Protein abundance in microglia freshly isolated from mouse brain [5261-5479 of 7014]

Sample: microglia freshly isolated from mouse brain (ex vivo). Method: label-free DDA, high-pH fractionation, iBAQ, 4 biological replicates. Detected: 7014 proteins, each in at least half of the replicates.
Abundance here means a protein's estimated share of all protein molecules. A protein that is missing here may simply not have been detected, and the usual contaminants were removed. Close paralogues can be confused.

5261. Cabin1 (Calcineurin-binding protein cabin-1) [G3X8Q1] — 1.3 ppm
5262. Dnm3 (Dynamin-3) [Q8BZ98] — 1.3 ppm
5263. Lsm14b (Protein LSM14 homolog B) [Q8CGC4] — 1.3 ppm, seen in 3 of 4
5264. N4bp2l2 (NEDD4-binding protein 2-like 2) [Q8JZS6] — 1.3 ppm
5265. Gypc (Glycophorin-C) [Q78HU7] — 1.3 ppm, seen in 2 of 4
5266. Zmat3 (Zinc finger matrin-type protein 3) [O54836] — 1.3 ppm, seen in 3 of 4
5267. Zbtb18 (Zinc finger and BTB domain-containing protein 18) [Q9WUK6] — 1.3 ppm
5268. Tlcd1 (TLC domain-containing protein 1) [Q99JT6] — 1.3 ppm
5269. Stard9 (StAR-related lipid transfer protein 9) [Q80TF6] — 1.3 ppm
5270. Orai1 (Calcium release-activated calcium channel protein 1) [Q8BWG9] — 1.3 ppm
5271. Mxi1 (Max-interacting protein 1) [P50540] — 1.3 ppm, seen in 3 of 4
5272. Slc17a5 (Sialin) [Q8BN82] — 1.3 ppm
5273. Kmt5b (Histone-lysine N-methyltransferase KMT5B) [Q3U8K7] — 1.3 ppm
5274. Pip5k1c (Phosphatidylinositol 4-phosphate 5-kinase type-1 gamma) [O70161] — 1.3 ppm
5275. Sp4 (Transcription factor Sp4) [Q62445] — 1.3 ppm
5276. Fmo1 (Flavin-containing monooxygenase 1) [P50285] — 1.3 ppm
5277. Mysm1 (Deubiquitinase MYSM1) [Q69Z66] — 1.3 ppm
5278. Stk17b (Serine/threonine-protein kinase 17B) [Q8BG48] — 1.2 ppm
5279. Slc46a3 (Lysosomal proton-coupled steroid conjugate and bile acid symporter SLC46A3) [Q9DC26] — 1.2 ppm
5280. Pigb (GPI alpha-1,2-mannosyltransferase 3) [Q9JJQ0] — 1.2 ppm
5281. Ubxn2b (UBX domain-containing protein 2B) [Q0KL01] — 1.2 ppm
5282. Spg11 (Spatacsin) [Q3UHA3] — 1.2 ppm
5283. Cox16 (Cytochrome c oxidase assembly protein COX16 homolog, mitochondrial) [Q9CR63] — 1.2 ppm, seen in 3 of 4
5284. Itpk1 (Inositol-tetrakisphosphate 1-kinase) [Q8BYN3] — 1.2 ppm
5285. Mga (MAX gene-associated protein) [A2AWL7] — 1.2 ppm
5286. Pnpla2 (Patatin-like phospholipase domain-containing protein 2) [Q8BJ56] — 1.2 ppm
5287. Il33 (Interleukin-33) [Q8BVZ5] — 1.2 ppm
5288. Rad54l2 (Helicase ARIP4) [Q99NG0] — 1.2 ppm
5289. Znf219 (Zinc finger protein 219) [Q6IQX8] — 1.2 ppm
5290. Sergef (Secretion-regulating guanine nucleotide exchange factor) [Q80YD6] — 1.2 ppm
5291. Akr1c13 (Aldo-keto reductase family 1 member C13) [Q8VC28] — 1.2 ppm
5292. Nedd4l (E3 ubiquitin-protein ligase NEDD4-like) [Q8CFI0] — 1.2 ppm
5293. Dcun1d4 (DCN1-like protein 4) [Q8CCA0] — 1.2 ppm
5294. Znf609 (Zinc finger protein 609) [Q8BZ47] — 1.2 ppm
5295. Mbtps2 (Membrane-bound transcription factor site-2 protease) [Q8CHX6] — 1.2 ppm
5296. Fggy (FGGY carbohydrate kinase domain-containing protein) [A2AJL3] — 1.2 ppm
5297. Daam2 (Disheveled-associated activator of morphogenesis 2) [Q80U19] — 1.2 ppm, seen in 3 of 4
5298. Znf318 (Zinc finger protein 318) [Q99PP2] — 1.2 ppm
5299. Tmem243 (Transmembrane protein 243, mitochondrial) [B2RVB9] — 1.2 ppm, seen in 3 of 4
5300. Slc46a1 (Proton-coupled folate transporter) [Q6PEM8] — 1.2 ppm
5301. Tyw3 (tRNA wybutosine-synthesizing protein 3 homolog) [Q8BSA9] — 1.2 ppm
5302. Naa16 (N-alpha-acetyltransferase 16, NatA auxiliary subunit) [Q9DBB4] — 1.2 ppm
5303. Elavl3 (ELAV-like protein 3) [Q60900] — 1.2 ppm
5304. Psme4 (Proteasome activator complex subunit 4) [Q5SSW2] — 1.2 ppm
5305. Traf2 (TNF receptor-associated factor 2) [P39429] — 1.2 ppm
5306. Apobec1 (C->U-editing enzyme APOBEC-1) [P51908] — 1.2 ppm, seen in 3 of 4
5307. Pfkfb4 (6-phosphofructo-2-kinase/fructose-2,6-bisphosphatase 4) [Q6DTY7] — 1.2 ppm
5308. Grem2 (Gremlin-2) [O88273] — 1.2 ppm, seen in 3 of 4
5309. Znf746 (Zinc finger protein 746) [Q3U133] — 1.2 ppm
5310. Lin37 (Protein lin-37 homolog) [Q9D8N6] — 1.2 ppm
5311. Slc35a2 (UDP-galactose translocator) [Q9R0M8] — 1.2 ppm
5312. Pgap2 (Acyltransferase PGAP2) [Q3TQR0] — 1.2 ppm
5313. Ccny (Cyclin-Y) [Q8BGU5] — 1.2 ppm
5314. Med13 (Mediator of RNA polymerase II transcription subunit 13) [Q5SWW4] — 1.2 ppm
5315. Mvb12a (Multivesicular body subunit 12A) [Q78HU3] — 1.2 ppm
5316. Timmdc1 (Complex I assembly factor TIMMDC1, mitochondrial) [Q8BUY5] — 1.2 ppm
5317. Ank2 (Ankyrin-2) [Q8C8R3] — 1.2 ppm
5318. Agpat4 (1-acyl-sn-glycerol-3-phosphate acyltransferase delta) [Q8K4X7] — 1.2 ppm
5319. Tspan3 (Tetraspanin-3) [Q9QY33] — 1.2 ppm, seen in 3 of 4
5320. Swi5 (DNA repair protein SWI5 homolog) [Q8K3D3] — 1.2 ppm, seen in 3 of 4
5321. Xxylt1 (Xyloside xylosyltransferase 1) [Q3U4G3] — 1.2 ppm
5322. Rin2 (Ras and Rab interactor 2) [Q9D684] — 1.2 ppm
5323. Erbin (Erbin) [Q80TH2] — 1.2 ppm
5324. Dennd1c (DENN domain-containing protein 1C) [Q8CFK6] — 1.2 ppm
5325. Clmn (Calmin) [Q8C5W0] — 1.2 ppm
5326. Snrnp35 (U11/U12 small nuclear ribonucleoprotein 35 kDa protein) [Q9D384] — 1.2 ppm
5327. Arl6 (ADP-ribosylation factor-like protein 6) [O88848] — 1.2 ppm
5328. Entpd5 (Ectonucleoside triphosphate diphosphohydrolase 5) [Q9WUZ9] — 1.2 ppm
5329. Orc4 (Origin recognition complex subunit 4) [O88708] — 1.2 ppm
5330. Mtus1 (Microtubule-associated tumor suppressor 1 homolog) [Q5HZI1] — 1.2 ppm
5331. Rnf41 (E3 ubiquitin-protein ligase NRDP1) [Q8BH75] — 1.2 ppm, seen in 3 of 4
5332. Cyp27a1 (Sterol 26-hydroxylase, mitochondrial) [Q9DBG1] — 1.2 ppm
5333. L3mbtl3 (Lethal(3)malignant brain tumor-like protein 3) [Q8BLB7] — 1.2 ppm
5334. Casq2 (Calsequestrin-2) [O09161] — 1.2 ppm
5335. Sirt6 (NAD-dependent protein deacylase sirtuin-6) [P59941] — 1.2 ppm
5336. Bfar (Bifunctional apoptosis regulator) [Q8R079] — 1.2 ppm
5337. Htt (Huntingtin) [P42859] — 1.2 ppm
5338. Mblac2 (Acyl-coenzyme A thioesterase MBLAC2) [Q8BL86] — 1.2 ppm
5339. Gcc1 (GRIP and coiled-coil domain-containing protein 1) [Q9D4H2] — 1.2 ppm
5340. Ppcdc (Phosphopantothenoylcysteine decarboxylase) [Q8BZB2] — 1.2 ppm
5341. Neil1 (Endonuclease 8-like 1) [Q8K4Q6] — 1.2 ppm
5342. Ier3ip1 (Immediate early response 3-interacting protein 1) [Q9CR20] — 1.1 ppm
5343. Atad2 (ATPase family AAA domain-containing protein 2) [Q8CDM1] — 1.1 ppm
5344. Dennd4a (DENN domain containing 4A) [E9Q8V6] — 1.1 ppm
5345. Usp12 (Ubiquitin carboxyl-terminal hydrolase 12) [Q9D9M2] — 1.1 ppm
5346. Rab34 (Ras-related protein Rab-34) [Q64008] — 1.1 ppm
5347. Hdhd5 (Haloacid dehalogenase-like hydrolase domain-containing 5) [Q91WM2] — 1.1 ppm
5348. Sppl2a (Signal peptide peptidase-like 2A) [Q9JJF9] — 1.1 ppm
5349. Bad (Bcl2-associated agonist of cell death) [Q61337] — 1.1 ppm
5350. Fkbp7 (Peptidyl-prolyl cis-trans isomerase FKBP7) [O54998] — 1.1 ppm
5351. Mtm1 (Myotubularin) [Q9Z2C5] — 1.1 ppm
5352. Pdf (Peptide deformylase, mitochondrial) [S4R2K0] — 1.1 ppm
5353. Mkrn1 (E3 ubiquitin-protein ligase makorin-1) [Q9QXP6] — 1.1 ppm, seen in 3 of 4
5354. N4bp1 (NEDD4-binding protein 1) [Q6A037] — 1.1 ppm
5355. Phykpl (5-phosphohydroxy-L-lysine phospho-lyase) [Q8R1K4] — 1.1 ppm
5356. Micu2 (Calcium uptake protein 2, mitochondrial) [Q8CD10] — 1.1 ppm
5357. Ddb2 (DNA damage-binding protein 2) [Q99J79] — 1.1 ppm
5358. Anln (Anillin) [Q8K298] — 1.1 ppm
5359. Zfpm1 (Zinc finger protein ZFPM1) [O35615] — 1.1 ppm
5360. Tatdn2 (TatD DNase domain containing 2) [B7ZNL9] — 1.1 ppm
5361. Ncoa1 (Nuclear receptor coactivator 1) [P70365] — 1.1 ppm
5362. Lrrk1 (Leucine-rich repeat serine/threonine-protein kinase 1) [Q3UHC2] — 1.1 ppm
5363. Tdrd3 (Tudor domain-containing protein 3) [Q91W18] — 1.1 ppm
5364. Cenpb (Major centromere autoantigen B) [P27790] — 1.1 ppm
5365. Cep128 (Centrosomal protein of 128 kDa) [Q8BI22] — 1.1 ppm
5366. Arid3b (AT-rich interactive domain-containing protein 3B) [Q9Z1N7] — 1.1 ppm
5367. Tmem50a (Transmembrane protein 50A) [Q9CXL1] — 1.1 ppm
5368. Kmt2a (Histone-lysine N-methyltransferase 2A) [P55200] — 1.1 ppm
5369. Rps6kc1 (Ribosomal protein S6 kinase delta-1) [Q8BLK9] — 1.1 ppm
5370. Ofd1 (Centriole and centriolar satellite protein OFD1) [Q80Z25] — 1.1 ppm
5371. Stum (Protein stum homolog) [Q0VBF8] — 1.1 ppm, seen in 3 of 4
5372. Mgat5 (Alpha-1,6-mannosylglycoprotein 6-beta-N-acetylglucosaminyltransferase A) [Q8R4G6] — 1.1 ppm
5373. Smg6 (Telomerase-binding protein EST1A) [P61406] — 1.1 ppm
5374. Ppp1r13b (Apoptosis-stimulating of p53 protein 1) [Q62415] — 1.1 ppm
5375. Foxj3 (Forkhead box protein J3) [Q8BUR3] — 1.1 ppm
5376. Abcb10 (ATP-binding cassette sub-family B member 10, mitochondrial) [Q9JI39] — 1.1 ppm
5377. Tut4 (Terminal uridylyltransferase 4) [B2RX14] — 1.1 ppm
5378. Lrsam1 (E3 ubiquitin-protein ligase LRSAM1) [Q80ZI6] — 1.1 ppm
5379. Senp6 (Sentrin-specific protease 6) [Q6P7W0] — 1.1 ppm
5380. Flcn (Folliculin) [Q8QZS3] — 1.1 ppm
5381. Gpsm3 (G-protein-signaling modulator 3) [Q3U1Z5] — 1.1 ppm
5382. Slc8a1 (Sodium/calcium exchanger 1) [P70414] — 1.1 ppm
5383. Thnsl1 (Threonine synthase-like 1) [Q8BH55] — 1.1 ppm
5384. Cyp51a1 (Lanosterol 14-alpha demethylase) [Q8K0C4] — 1.1 ppm
5385. Ilrun (Protein ILRUN) [Q3TT38] — 1.1 ppm
5386. Alg12 (Dol-P-Man:Man(7)GlcNAc(2)-PP-Dol alpha-1,6-mannosyltransferase) [Q8VDB2] — 1.1 ppm
5387. Znf319 (Zinc finger protein 319) [Q9ERR8] — 1.1 ppm
5388. Mttp (Microsomal triglyceride transfer protein large subunit) [O08601] — 1.1 ppm
5389. Pex7 (Peroxisomal targeting signal 2 receptor) [P97865] — 1.1 ppm
5390. Prmt9 (Protein arginine N-methyltransferase 9) [Q3U3W5] — 1.1 ppm
5391. Evi5 (Ecotropic viral integration site 5 protein) [P97366] — 1.1 ppm
5392. Lin9 (Protein lin-9 homolog) [Q8C735] — 1.1 ppm
5393. Pdzd11 (PDZ domain-containing protein 11) [Q9CZG9] — 1.1 ppm
5394. Smarcd3 (SWI/SNF-related matrix-associated actin-dependent regulator of chromatin subfamily D member 3) [Q6P9Z1] — 1.1 ppm
5395. Trim41 (E3 ubiquitin-protein ligase TRIM41) [Q5NCC3] — 1.1 ppm
5396. Nt5dc2 (5'-nucleotidase domain containing 2) [A0A2I3BR81] — 1.1 ppm
5397. Fhip2a (FHF complex subunit HOOK interacting protein 2A) [Q8CDM8] — 1.1 ppm
5398. Trim34a (E3 ubiquitin-protein ligase TRIM34A) [Q99PP6] — 1.1 ppm
5399. Lrrc7 (Leucine-rich repeat-containing protein 7) [Q80TE7] — 1.1 ppm
5400. Adat3 (Probable inactive tRNA-specific adenosine deaminase-like protein 3) [Q6PAT0] — 1.1 ppm
5401. Cadm1 (Cell adhesion molecule 1) [Q8R5M8] — 1.1 ppm
5402. Ankrd10 (Ankyrin repeat domain-containing protein 10) [Q99LW0] — 1.1 ppm
5403. Ppm1m (Protein phosphatase 1M) [Q8BU27] — 1.1 ppm
5404. Dedd (Death effector domain-containing protein) [Q9Z1L3] — 1.1 ppm
5405. Ankrd17 (Ankyrin repeat domain-containing protein 17) [Q99NH0] — 1.1 ppm
5406. Usp16 (Ubiquitin carboxyl-terminal hydrolase 16) [Q99LG0] — 1.1 ppm
5407. Map3k7 (Mitogen-activated protein kinase kinase kinase 7) [Q62073] — 1.1 ppm
5408. Rgl2 (Ral guanine nucleotide dissociation stimulator-like 2) [Q61193] — 1.1 ppm
5409. Fryl (FRY like transcription coactivator) [F8VQ05] — 1.1 ppm
5410. Otud7b (OTU domain-containing protein 7B) [B2RUR8] — 1.1 ppm
5411. Ttc14 (Tetratricopeptide repeat protein 14) [Q9CSP9] — 1.1 ppm
5412. Sgsm3 (Small G protein signaling modulator 3) [Q8VCZ6] — 1.1 ppm, seen in 3 of 4
5413. Wwox (WW domain-containing oxidoreductase) [Q91WL8] — 1.1 ppm
5414. Sntb1 (Beta-1-syntrophin) [Q99L88] — 1.1 ppm
5415. Hectd1 (E3 ubiquitin-protein ligase HECTD1) [Q69ZR2] — 1.1 ppm
5416. Foxo1 (Forkhead box protein O1) [Q9R1E0] — 1.1 ppm
5417. Il6st (Interleukin-6 receptor subunit beta) [Q00560] — 1.1 ppm
5418. Setx (Probable helicase senataxin) [A2AKX3] — 1.1 ppm
5419. Itga1 (Integrin alpha-1) [Q3V3R4] — 1.1 ppm
5420. Zbtb3 (Zinc finger and BTB domain-containing protein 3) [Q91X45] — 1.1 ppm, seen in 3 of 4
5421. Kdm5c (Lysine-specific demethylase 5C) [P41230] — 1 ppm
5422. Sh3gl2 (Endophilin-A1) [Q62420] — 1 ppm
5423. Tgfbr2 (TGF-beta receptor type-2) [Q62312] — 1 ppm
5424. Fam117b (Protein FAM117B) [Q3U3E2] — 1 ppm
5425. Ptp4a1 (Protein tyrosine phosphatase type IVA 1) [Q63739] — 1 ppm, seen in 3 of 4
5426. Pign (GPI ethanolamine phosphate transferase 1) [Q9R1S3] — 1 ppm
5427. Lrif1 (Ligand-dependent nuclear receptor-interacting factor 1) [Q8CDD9] — 1 ppm
5428. Nfkbie (NF-kappa-B inhibitor epsilon) [O54910] — 1 ppm
5429. Cep152 (Centrosomal protein of 152 kDa) [A2AUM9] — 1 ppm
5430. Nfx1 (Transcriptional repressor NF-X1) [B1AY10] — 1 ppm
5431. Klhl25 (Kelch-like protein 25) [Q8R2P1] — 1 ppm
5432. Ubap1 (Ubiquitin-associated protein 1) [Q8BH48] — 1 ppm
5433. Klhdc8b (Kelch domain-containing protein 8B) [Q9D2D9] — 1 ppm
5434. Tm7sf2 (Delta(14)-sterol reductase TM7SF2) [Q71KT5] — 1 ppm
5435. Cep192 (Centrosomal protein 192) [E9Q4Y4] — 1 ppm
5436. Igfbp7 (Insulin-like growth factor-binding protein 7) [Q61581] — 1 ppm
5437. Mif4gd (MIF4G domain-containing protein) [Q3UBZ5] — 1 ppm
5438. Nos1ap (Carboxyl-terminal PDZ ligand of neuronal nitric oxide synthase protein) [Q9D3A8] — 1 ppm
5439. Abt1 (Activator of basal transcription 1) [Q9QYL7] — 1 ppm
5440. Pla2g7 (Platelet-activating factor acetylhydrolase) [Q60963] — 1 ppm
5441. Ppfia1 (Ppfia1 protein) [B2RXQ2] — 1 ppm
5442. Tgfbi (Transforming growth factor-beta-induced protein ig-h3) [P82198] — 1 ppm
5443. Cdkn2c (Cyclin-dependent kinase 4 inhibitor C) [Q60772] — 1 ppm
5444. Rdh10 (Retinol dehydrogenase 10) [Q8VCH7] — 1 ppm
5445. Cd151 (CD151 antigen) [O35566] — 1 ppm, seen in 3 of 4
5446. Aida (Axin interactor, dorsalization-associated protein) [Q8C4Q6] — 1 ppm
5447. Tmem161a (Transmembrane protein 161A) [Q8VCA6] — 1 ppm
5448. Them6 (Protein THEM6) [Q80ZW2] — 1 ppm, seen in 3 of 4
5449. Ndufab1 (Acyl carrier protein, mitochondrial) [Q9CR21] — 1 ppm
5450. Slc40a1 (Ferroportin) [Q9JHI9] — 1 ppm
5451. Trappc14 (Trafficking protein particle complex subunit 14) [Q3UTZ3] — 1 ppm
5452. Ubn2 (Ubinuclein-2) [Q80WC1] — 1 ppm
5453. Synm (Synemin) [Q70IV5] — 1 ppm
5454. Tgfb1i1 (Transforming growth factor beta-1-induced transcript 1 protein) [Q62219] — 1 ppm
5455. Stat5a (Signal transducer and activator of transcription 5A) [P42230] — 1 ppm
5456. Qtrt2 (Queuine tRNA-ribosyltransferase accessory subunit 2) [B8ZXI1] — 1 ppm
5457. Lmbrd2 (G-protein coupled receptor-associated protein LMBRD2) [Q8C561] — 1 ppm
5458. Rbm15b (Putative RNA-binding protein 15B) [Q6PHZ5] — 1 ppm
5459. Zc3hav1l (Zinc finger CCCH-type antiviral protein 1-like) [Q8BFR1] — 1 ppm, seen in 2 of 4
5460. Sv2a (Synaptic vesicle glycoprotein 2A) [Q9JIS5] — 1 ppm
5461. Cavin2 (Caveolae-associated protein 2) [Q63918] — 1 ppm
5462. Mfsd3 (Major facilitator superfamily domain-containing protein 3) [Q5U419] — 1 ppm
5463. Ppip5k2 (Inositol hexakisphosphate and diphosphoinositol-pentakisphosphate kinase 2) [Q6ZQB6] — 1 ppm
5464. Cntrob (Centrobin) [Q8CB62] — 1 ppm
5465. Clec5a (C-type lectin domain family 5 member A) [Q9R007] — 1 ppm
5466. Dcp1b (mRNA-decapping enzyme 1B) [Q3U564] — 1 ppm
5467. Tinf2 (TERF1-interacting nuclear factor 2) [Q9QXG9] — 1 ppm
5468. Gldc (Glycine dehydrogenase (decarboxylating), mitochondrial) [Q91W43] — 1 ppm
5469. Itfg1 (T-cell immunomodulatory protein) [Q99KW9] — 1 ppm
5470. Sft2d2 (Vesicle transport protein SFT2B) [Q8VD57] — 1 ppm, seen in 3 of 4
5471. Nom1 (Nucleolar MIF4G domain-containing protein 1) [Q3UFM5] — 1 ppm
5472. Sos2 (Son of sevenless homolog 2) [Q02384] — 1 ppm, seen in 3 of 4
5473. Esam (Endothelial cell-selective adhesion molecule) [Q925F2] — 1 ppm
5474. Fbxo33 (F-box only protein 33) [Q8VE08] — 1 ppm
5475. Septin3 (Neuronal-specific septin-3) [Q9Z1S5] — 1 ppm
5476. Acot1 (Acyl-coenzyme A thioesterase 1) [O55137] — 1 ppm
5477. Pigg (Phosphatidylinositol glycan anchor biosynthesis, class G) [D3Z3Y1] — 1 ppm
5478. Slc43a1 (Large neutral amino acids transporter small subunit 3) [Q8BSM7] — 1 ppm, seen in 3 of 4
5479. Eapp (E2F-associated phosphoprotein) [Q5BU09] — 1 ppm